# RL30 – 60S ribosomal protein L30 in Salmo salar [B5X5W5]

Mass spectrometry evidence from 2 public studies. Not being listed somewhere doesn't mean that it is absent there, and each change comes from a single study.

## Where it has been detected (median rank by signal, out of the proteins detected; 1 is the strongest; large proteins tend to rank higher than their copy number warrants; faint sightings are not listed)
pituitary gland — no. 230 of 9400 (1 study)
skin mucus — no. 230 of 860 (1 study)
telencephalon — no. 780 of 9700 (1 study)
medulla oblongata — no. 890 of 9100 (1 study)
optic tectum — no. 960 of 9400 (1 study)
cerebellum — no. 1500 of 9300 (1 study)